1-Methylguanine

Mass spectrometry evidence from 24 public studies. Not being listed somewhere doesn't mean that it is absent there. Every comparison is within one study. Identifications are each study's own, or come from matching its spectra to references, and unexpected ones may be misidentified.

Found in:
feces (Homo sapiens) | 4 studies
blood plasma (Homo sapiens) | 3 studies
urine (Homo sapiens) | 3 studies
feces (Mus musculus) | 2 studies
head (Drosophila melanogaster) | 1 study
cultured cells (Eggerthella lenta) | 1 study
cultured cells (Fusobacterium nucleatum) | 1 study
thyroid (Homo sapiens) | 1 study
amniotic fluid (Homo sapiens) | 1 study
HT-1080 cells (Homo sapiens) | 1 study
vitreous humor (Homo sapiens) | 1 study
cecal contents (Mus musculus) | 1 study
cecal contents (Mus musculus with Clostridioides difficile) | 1 study
cecum (Mus musculus with Escherichia coli) | 1 study
cecum (Mus musculus) | 1 study
blood serum (Mus musculus) | 1 study
cerebral cortex (Mus musculus) | 1 study
CD4+ T cells (Mus musculus) | 1 study
blood plasma (Mus musculus) | 1 study
kidney (Rattus norvegicus) | 1 study
small intestine (Rattus norvegicus) | 1 study
feces (microbial community with Homo sapiens) | 1 study

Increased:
high-cellulose purified diet with 8% inulin vs low-fiber purified diet, both with anti-PD-1 [feces of female C57BL/6J mice bearing subcutaneous tumors]: 6.4-fold (n=6)
Altered Schaedler flora colonization vs germ-free [feces of adult male C57BL/6 mice]: 4.7-fold (n=6)
specific pathogen free microbiota vs germ-free [feces of adult male C57BL/6 mice]: 2.4-fold (n=6)

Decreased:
doxorubicin plus 5-fluorouracil vs untreated [blood serum of female BALB/c nude mice bearing MDA-MB-231 breast cancer xenografts]: 2.1-fold (n=5)
Th17 conditions vs no added cytokines, wild type [in vitro differentiated CD4+ T cells from wild-type C57BL/6 mice]: 1.5-fold (n=3)
30 h after C. difficile challenge vs before challenge [cecal content of cefoperazone-treated adult C57BL/6 mice]: 6.9-fold (n=7)
age 24 months vs birth [feces of infants and young children]: 4.4-fold (n=40)